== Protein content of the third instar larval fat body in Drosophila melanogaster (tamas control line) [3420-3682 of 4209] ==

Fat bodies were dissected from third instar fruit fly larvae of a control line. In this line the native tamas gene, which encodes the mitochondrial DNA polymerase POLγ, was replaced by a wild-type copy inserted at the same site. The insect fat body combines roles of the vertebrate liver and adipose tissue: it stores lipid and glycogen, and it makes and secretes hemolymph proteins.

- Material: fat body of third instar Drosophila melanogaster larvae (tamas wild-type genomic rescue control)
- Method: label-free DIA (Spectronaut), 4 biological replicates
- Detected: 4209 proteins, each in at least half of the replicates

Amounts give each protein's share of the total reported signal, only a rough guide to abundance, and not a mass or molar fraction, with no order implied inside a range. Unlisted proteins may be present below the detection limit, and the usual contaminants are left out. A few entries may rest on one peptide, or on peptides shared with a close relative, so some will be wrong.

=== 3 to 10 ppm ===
- Acbp4 (Acyl-CoA binding protein 4) [Q9VS20]
- anne (Cation-transporting ATPase) [A8DZ26]
- anon-WO0172774.52 (RH33377p) [Q9VTY5]
- anox (Acyl-CoA-binding domain-containing protein 6) [Q9VRG6]
- Arl4 (ADP ribosylation factor-like 4, isoform B) [H9XVM3]
- Aven (Apoptosis and caspase activation inhibitor, isoform A) [Q9VYK8]
- bero (UPAR/Ly6 domain-containing protein bero) [Q9VII1]
- brm (ATP-dependent helicase brm) [P25439]
- CAH1 (Carbonic anhydrase) [Q9V396]
- Cals (Calsyntenin-1) [Q9V498]
- Cdc5 (Cell division cycle 5, isoform A) [Q9W0R0]
- Ced-12 (Ced-12) [Q9VKB2]
- CG10982 (Uncharacterized protein, isoform C) [Q8IQI4]
- CG14043 (KIF-binding protein) [Q9VMX1]
- CG14729 (RNA helicase aquarius) [Q7KSN8]
- CG15684 (Oxysterol-binding protein) [A0A0B4JCZ0]
- CG2909 (ADP-ribosylarginine hydrolase CG2909) [Q9W2W5]
- CG33331 (Phosphatidate cytidylyltransferase, mitochondrial) [Q8INF2]
- CG3558 (FHIP family protein CG3558) [Q9VQK0]
- CG6529 (FI03320p) [Q9VGX6]
- CG6537 (DET1- and DDB1-associated protein 1) [Q8IP73]
- CG7065 (Uncharacterized protein CG7065) [Q7YZA2]
- CG7601 (Dehydrogenase/reductase SDR family protein 7-like) [Q9Y140]
- CG8611 (Probable ATP-dependent RNA helicase CG8611) [Q86B47]
- CG9338 (UPAR/Ly6 domain-containing protein CG9338) [Q9VIH9]
- ClC-c (Chloride channel protein) [Q8IQN2]
- Cpes (Ceramide phosphoethanolamine synthase) [O77475]
- Cpr47Eb (Cuticular protein 47Eb) [Q7K0A2]
- Cpr47Eg (Cuticular protein 47Eg) [Q7JZV0]
- CRIF (39S ribosomal protein L59, mitochondrial) [Q9VP13]
- CRMP (Collapsin response mediator protein) [Q8IPQ2]
- CstF50 (Cleavage stimulation factor 50 kDa subunit) [Q9V9V0]
- CT18701 (Cubilin 2) [Q9VTP0]
- Cyp4g1 (Cytochrome P450 4g1) [Q9V3S0]
- DIP1 (DISCO interacting protein 1, isoform D) [Q9TW27]
- Dmel\CG10171 (Transmembrane protein 19) [Q9VU64]
- Dmel\CG11562 (GEO07775p1) [Q9VPN3]
- Dmel\CG12766 (Aldo_ket_red domain-containing protein) [Q9VZK8]
- Dmel\CG1575 (LD45266p) [Q9W3K4]
- Dmel\CG17776 (GEO10196p1) [Q9W513]
- Dmel\CG2157 (LP02042p) [Q9VZ59]
- Dmel\CG2747 (HEAT repeat-containing protein 5A) [A0A0B4KGF6]
- Dmel\CG34305 (GEO11102p1) [A2VEX9]
- Dmel\CG3500 (Protein TEX261) [Q9W1R8]
- Dmel\CG7139 (Smr domain-containing protein) [Q9XZ11]
- Dmel\CG7272 (Sugar transporter SWEET) [Q9VUN8]
- Dmel\CG8468 (SD10469p) [Q7K1L4]
- Dmel\CG9449 (Uncharacterized protein, isoform F) [B7Z080]
- Dmel\CG9596 (tRNA (adenine(58)-N(1))-methyltransferase non-catalytic subunit TRM6) [Q8MS69]
- Dmel\CG9684 (Veneno) [Q9VHR5]
- Doa (Serine/threonine-protein kinase Doa) [P49762]
- dpa (DNA replication licensing factor MCM4) [Q26454]
- Dronc (Caspase Dronc) [Q9XYF4]
- EG:63B12.11 (GEO02601p1) [Q9W551]
- fau (Protein anoxia up-regulated) [C0HK95]
- FBgn0058460 (Uncharacterized protein, isoform G) [A0A021WW64]
- GAA1 (Glycosylphosphatidylinositol anchor attachment 1) [Q9W464]
- Gdap2 (Protein GDAP2 homolog) [Q7JUR6]
- gNacalpha (GH09281p) [Q9VPV7]
- Gns (SD21168p) [Q5BIL9]
- GstO1 (Glutathione S transferase O1) [Q9VSL6]
- hrg (Polynucleotide adenylyltransferase) [A0A0B4KG96]
- Hsc20 (Heat shock protein cognate 20) [A8JNT7]
- IKKbeta (Inhibitor of nuclear factor kappa-B kinase subunit beta) [Q9VEZ5]
- Impbeta11 (Importin beta11) [Q7K0Q2]
- kis (Kismet, isoform C) [B7Z002]
- koi (Klaroid protein) [A0A0B4KEE4]
- l(2)SH0542 (IP20706p) [Q7KVF6]
- LBR (Lamin-B receptor) [Q8MLV1]
- lola (Longitudinals lacking protein, isoform G) [P42283]
- M7BP (Myosin-7a binding protein, isoform N) [A0A0B4K702]
- MagR (Iron-sulfur cluster assembly 1 homolog, mitochondrial) [Q8T3X9]
- Mbs (Myosin binding subunit, isoform V) [A0A6M3Q6S9]
- Mcm2 (DNA replication licensing factor Mcm2) [P49735]
- Mcm3 (DNA replication licensing factor Mcm3) [Q9XYU1]
- Mcm7 (DNA replication licensing factor Mcm7) [Q9XYU0]
- meigo (Solute carrier family 35 member B1 homolog) [Q9VDD7]
- Mi-2 (Chromodomain-helicase-DNA-binding protein Mi-2 homolog) [O97159]
- Mpv17 (Mitochondrial inner membrane protein Mpv17) [Q9V492]
- mri (AT10158p) [Q0E8K5]
- mRNA-cap (mRNA-capping enzyme) [Q9VY44]
- mRpL55 (Large ribosomal subunit protein mL55) [Q9VE04]
- mRpS28 (FI07234p) [A1ZBA5]
- Naa20A (N(Alpha)-acetyltransferase 20 A, isoform B) [M9PI14]
- NC2beta (Protein Dr1) [Q9VJQ5]
- NdufAF1 (Complex I intermediate-associated protein 30, mitochondrial) [Q9VAI1]
- Nepl20 (Neprilysin-like 20) [Q9VAS0]
- Neurochondrin (Neurochondrin homolog) [Q9VI25]
- NLaz (Neural lazarillo, isoform B) [M9PBN2]
- Ns4 (Guanine nucleotide-binding protein-like 1) [Q9VIJ9]
- Nup54 (Probable nucleoporin Nup54) [Q9V6B9]
- Oatp58Da (Solute carrier organic anion transporter family member) [Q9W271]
- Ote (Otefin) [P20240]
- p120ctn (Adherens junction protein p120) [Q7PLI0]
- par-6 (LD29223p) [O97111]
- PCID2 (PCI domain-containing protein 2 homolog) [Q9VTL1]
- pcm (5'-3' exoribonuclease 1) [E1JJR3]
- Pcyt1 (choline-phosphate cytidylyltransferase) [Q7K4C7]
- Pex13 (Peroxin-13) [Q7JRD4]
- Pi3K59F (Phosphatidylinositol 3-kinase catalytic subunit type 3) [Q9W1M7]
- Pka-R1 (FI18174p1) [H1UUF3]
- pnut (Protein peanut) [P40797]
- Proc (Proctolin) [Q9VLV9]
- pths (ATP-dependent RNA helicase DDX47) [Q9VIF6]
- Pur-alpha (LD15002p) [Q95RR6]
- Rbcn-3A (Rabconnectin-3A) [Q9W425]
- Rbp4 (RNA-binding protein 4) [Q9VFT3]
- RNaseZ (Ribonuclease Z, mitochondrial) [Q8MKW7]
- RnpS1 (LD23870p) [Q9VHC0]
- RpS15Ab (Small ribosomal subunit protein uS8B) [Q7KR04]
- Rrp1 (Recombination repair protein 1) [P27864]
- Rs1 (RNA helicase) [Q7JQN4]
- salt (FI19428p1) [Q9V9U2]
- SLC5A11 (GH19970p) [Q9VLR8]
- SLIRP2 (GEO11133p1) [Q9VHP3]
- Spn28Dc (Serine protease inhibitor 28Dc) [Q9VLU4]
- Spn42De (Serpin 42De, isoform B) [A0A0B4K6Q4]
- Sptz (Zinc finger FYVE domain-containing protein 26 homolog) [Q9VGP1]
- Tbc1d8-9 (TBC1 domain family member 8/9, isoform B) [M9PIF1]
- Tcs1 (Threonylcarbamoyl-AMP synthase) [Q8SYJ9]
- TfIIFbeta (General transcription factor IIF subunit 2) [P41900]
- TM9SF2 (Transmembrane 9 superfamily member) [Q9VIK1]
- Vps15 (Vacuolar protein sorting 15, isoform C) [A0A0B4KGX5]
- xit (Probable dolichyl pyrophosphate Glc1Man9GlcNAc2 alpha-1,3-glucosyltransferase) [Q9W3V8]
- ZnT63C (Zinc transporter 63C, isoform F) [M9PEG6]

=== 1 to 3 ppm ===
- anon-AE003828.1 (5-hydroxyisourate hydrolase) [A1Z8C9]
- anon-WO0118547.230 (LD14533p) [Q8MSC8]
- anon-WO0118547.410 (60S ribosome subunit biogenesis protein NIP7 homolog) [Q9VC28]
- Arpc3B (Actin-related protein 2/3 complex subunit 3) [A8JV29]
- asf1 (Histone chaperone asf1) [Q9V464]
- Asun (Protein asunder) [Q9VEX5]
- AttC (Attacin-C) [Q95NH6]
- BcDNA:AT30027 (FI08349p) [Q9VS03]
- BcDNA:RH34302 (GEO09602p1) [Q9VDL5]
- BEST:HL05962 (RE35124p) [Q7JY89]
- BicD (Protein bicaudal D) [P16568]
- BP1006 (Adenosine 5'-monophosphoramidase HINT3) [Q6IIA4]
- Bx42 (Puff-specific protein Bx42) [P39736]
- CalpB (Calpain-B) [Q9VT65]
- Cbp80 (Nuclear cap-binding protein subunit 1) [Q7K4N3]
- CG15099 (Protein DOP1 homolog) [A1ZBE8]
- CG15216 (Uncharacterized protein, isoform D) [A8DZ24]
- CG17338 (LD28489p) [Q8MT77]
- CG17636-RA (MIP19773p) [D5A7L0]
- CG30493;CG30496;l(2)08492 (RE73310p) [Q7JRC9]
- CG32316-ORFB (Oxoglutarate dehydrogenase (succinyl-transferring)) [E1JHW5]
- CG42460-RA (MIP14151p) [C9QNZ6]
- CG5100 (LD41948p) [Q9VPD7]
- CG5181 (SOSS complex subunit B homolog) [Q9VM17]
- cg5800 (RNA helicase) [Q9VX34]
- CG9112 (Reticulocalbin-3) [M9PC74]
- cocoon (TAR DNA-binding protein 43) [Q9VUN2]
- Cog6 (Conserved oligomeric Golgi complex subunit 6) [Q9V564]
- CoRest (REST corepressor) [Q59E36]
- Cyp4e3 (Cytochrome P450 4e3) [Q9VL92]
- Dbp73D (Probable ATP-dependent RNA helicase Dbp73D) [P26802]
- Dcr-1 (Endoribonuclease Dcr-1) [Q9VCU9]
- Dmel\CG11095 (LP09908p) [Q9VY79]
- Dmel\CG12177 (RE18811p) [Q9VYA1]
- Dmel\CG12320 (AAR2 splicing factor homolog) [Q9VEA6]
- Dmel\CG13117 (GEO07195p1) [Q9VL93]
- Dmel\CG13185 (Midasin) [A8DYB0]
- Dmel\CG13390 (Mitochondrial ribosome-associated GTPase 2) [Q9VLN0]
- Dmel\CG13667 (NADPH-dependent diflavin oxidoreductase 1) [Q9VSJ5]
- Dmel\CG15531 (Fatty acid desaturase domain-containing protein) [Q9VA93]
- Dmel\CG15739 (RE04130p) [Q9VYT0]
- Dmel\CG15814 (FI05221p) [Q9VX13]
- Dmel\CG1628 (Uncharacterized protein, isoform B) [Q7KVQ8]
- Dmel\CG18814 (Alcohol dehydrogenase) [Q9I7R3]
- Dmel\CG2100 (GM13341p) [Q9VNH2]
- Dmel\CG2187 (Uncharacterized protein D3-100EF) [P91659]
- Dmel\CG2540 (Gamma-glutamylcyclotransferase) [Q9VYK7]
- Dmel\CG2701 (EG:95B7.9 protein) [O76912]
- Dmel\CG3106 (GH10201p) [Q9W322]
- Dmel\CG32603 (RE22786p) [Q8IR57]
- Dmel\CG32706 (Activator of basal transcription 1) [Q8IRM9]
- Dmel\CG4338 (18S rRNA aminocarboxypropyltransferase) [Q9VFA0]
- Dmel\CG6769 (LD10434p) [Q9VX08]
- Dmel\CG7458 (FI24011p1) [Q9VNW8]
- Dmel\CG7488 (GTPase Era, mitochondrial) [Q9VG07]
- Dmel\CG7806 (LD42916p) [Q9VLP5]
- Dmel\CG8086 (Uncharacterized protein, isoform G) [M9NCS7]
- Dmel\CG8311 (Dolichol kinase) [A1ZAI1]
- Dmel\CG8435 (Splicing factor YJU2) [Q7JVH0]
- Dmel\CG8774 (Aminopeptidase) [Q9VFW8]
- Dmel\CG8888 (GH26015p) [Q7K3N4]
- Dmel\CG9578 (TIP41-like protein) [Q9W5W6]
- Dmel\CG9775 (RE74585p) [Q9VN39]
- DmRH27 (RNA helicase) [Q9VTC1]
- Eato (Engulfment ABC transporter in the ovary, isoform B) [Q0E8Q7]
- Eip63E (Ecdysone-induced protein 63E, isoform N) [M9PE01]
- Fadd (Fas-associated death domain protein) [Q9V3B4]
- Fas1 (Fasciclin-1) [P10674]
- Fgop2 (FGFR1 oncogene partner 2 homolog) [Q9VM65]
- Fibp (Fibp, isoform J) [M9PFY4]
- GatA (Glutamyl-tRNA(Gln) amidotransferase subunit A, mitochondrial) [Q9VE09]
- gry (Trafficking protein particle complex subunit 11) [Q8IRE3]
- GstE8 (Glutathione S transferase E8, isoform A) [A1ZB73]
- Hat1 (Histone acetyltransferase type B catalytic subunit) [Q0KIB3]
- Hlc (RNA helicase) [Q9VRI0]
- holn1 (CD2 antigen cytoplasmic tail-binding protein 2 homolog) [Q9VKV5]
- Hpd (4-hydroxyphenylpyruvate dioxygenase) [Q961W1]
- hui (CG10200) [Q7JVV8]
- kcc (Kazachoc, isoform D) [Q8MLQ5]
- Kcmf1 (E3 ubiquitin-protein ligase Kcmf1) [Q95RX5]
- l(3)07882 (Nucleolar protein 14 homolog) [Q9VEJ2]
- Lnk (Lnk, isoform E) [A0A0B4LHS0]
- LPCAT (Lysophosphatidylcholine acyltransferase) [Q0KHU5]
- Lrt (Leucine-rich tendon-specific protein, isoform B) [A1ZBX8]
- mdcds_8484 (Serine/threonine-protein kinase 11-interacting protein) [M9PCP3]
- mIF2 (FI21480p1) [Q9VAV2]
- mip40 (LD06557p) [Q7K159]
- moody (Moody, isoform C) [M9MS14]
- mRF1 (LD18447p) [Q9VK20]
- mRpL10 (Large ribosomal subunit protein uL10m) [Q9VPL3]
- mRpL36 (Ribosomal protein) [Q9I7Q9]
- msps (Protein mini spindles) [Q9VEZ3]
- mtd (Mustard, isoform V) [A0A0B4K620]
- Myd88 (LD20892p) [Q7K105]
- nahoda (Nahoda, isoform C) [A0A0B4K7Z1]
- NimC1 (Nimrod C1, isoform A) [Q9VJU5]
- Nup37 (Nucleoporin Nup37) [Q9VBU8]
- Nup58 (Nuclear pore complex protein Nup58) [Q9VDV3]
- Nup75 (Nuclear pore complex protein Nup75) [A1YK02]
- Obp56e (Odorant-binding protein 56e, isoform B) [A0A0B4LFW3]
- Oda (Ornithine decarboxylase antizyme) [P54361]
- osa (Trithorax group protein osa) [Q8IN94]
- OXA1L (BcDNA.GH02220) [Q9Y171]
- Pex6 (Peroxin 6, isoform D) [A1Z8D1]
- Pgant6 (N-acetylgalactosaminyltransferase 6) [Q6WV16]
- PGAP1 (GPI inositol-deacylase) [Q9W495]
- PGAP3 (Post-GPI attachment to proteins factor 3) [Q7K0P4]
- PGS1 (CDP-diacylglycerol--glycerol-3-phosphate 3-phosphatidyltransferase) [Q8SYL0]
- Pi3K21B (Pi3K21B, isoform B) [Q7KTZ2]
- polo (Serine/threonine-protein kinase polo) [P52304]
- Prip (Prip, isoform A) [A1Z8L8]
- ptch (28S rRNA (uridine-N(3))-methyltransferase) [A1Z830]
- qkr58E-2 (Quaking related 58E-2, isoform A) [Q9W254]
- R5_2R:11947059..11948303 (LD33689p) [Q7K4L9]
- Ranbp16 (Ran-binding protein 16) [Q9GQN0]
- rgn (Regeneration, isoform B) [M9PFV8]
- RpL7-like (IP16805p) [Q9VKC1]
- Rpt6R (Regulatory particle triple-A ATPase 6-related) [Q9VA54]
- Slc25A46a (GH15472p) [Q9VXK8]
- sle (Protein slender lobes) [Q8INM3]
- Spn (Neurabin-1) [H5V864]
- Spn31A (MIP05602p) [Q9VL44]
- sra (Protein sarah) [Q9XZL8]
- Srrm1 (Serine/arginine repetitive matrix protein 1) [Q9VU43]
- Strip (AT25231p) [Q8IRD5]
- sud1 (Prolyl 3-hydroxylase sudestada1) [Q9I7H9]
- superdeath (Aminopeptidase) [Q7KRW4]
- Tmem63 (Mechanosensitive cation channel Tmem63) [Q6NP91]
- Top3beta (DNA topoisomerase 3-beta) [O96651]
- Trax (FI16517p1) [Q9VF77]
- Trs20 (Probable trafficking protein particle complex subunit 2) [Q9VUZ1]
- Tsp3A (Tetraspanin) [Q9W4X6]
- Ugt37C2 (UDP-glycosyltransferase family 37 member C2, isoform A) [Q9VJI0]
- Vav (Protein vav) [Q9NHV9]
- Vps33B (Vacuolar protein sorting 33B) [Q9VBR1]
- WASp (WASp, isoform C) [Q86B74]
- WUN-like (GH04282p) [Q9VNT8]
- Zip71B (IP18018p) [A4IJ72]